## MCTS2 – Malignant T-cell-amplified sequence 2, Homo sapiens

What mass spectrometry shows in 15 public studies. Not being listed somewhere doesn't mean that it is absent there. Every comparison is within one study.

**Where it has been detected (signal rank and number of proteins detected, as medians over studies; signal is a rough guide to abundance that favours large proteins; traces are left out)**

* semen; no. 1000 of 1800 (1 study)
* heart; no. 1800 of 4400 (1 study)
* ACH-3P cells; no. 1600 of 2600 (1 study)
* trophectoderm-like cells; no. 3900 of 8600 (1 study)
* U2OS cells; no. 4600 of 8700 (3 studies, 3800 to 6600)
* iPSC-derived dopaminergic neurons; no. 5000 of 8800 (1 study)
* HEK293T cells; no. 4500 of 7200 (2 studies, 4400 to 4700)

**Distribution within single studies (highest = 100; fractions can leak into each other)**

* HCC1599 cells 100, SUM185PE cells 68, HCC2157 cells 56, MDA-MB-453 cells 52, down to BT-549 cells 25
* RPMI-8402 cells 100, MOLT-4 cells 85, NALM-16 cells 78, ALL-PO cells 75, down to MHH-CALL-2 cells 18

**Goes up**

* human neocortex-derived neuroepithelial stem cell cultures; 30 days of differentiation vs undifferentiated stem cells: 5.5-fold (n=3)
* human neocortex-derived neuroepithelial stem cell cultures; 60 days of differentiation vs undifferentiated stem cells: 3.7-fold (n=3)
* human HEK cells with inducible His-tagged SPG7; doxycycline-induced SPG7 E409Q vs uninduced (DMSO): 2-fold (n=5)
* human KOLF2.1J iPSCs differentiated into neurons in culture; day 3 of neuronal differentiation vs undifferentiated iPSCs: 2-fold (n=5)

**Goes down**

* human neocortex-derived neuroepithelial stem cell cultures; 120 days of differentiation vs undifferentiated stem cells: 1.6-fold (n=2)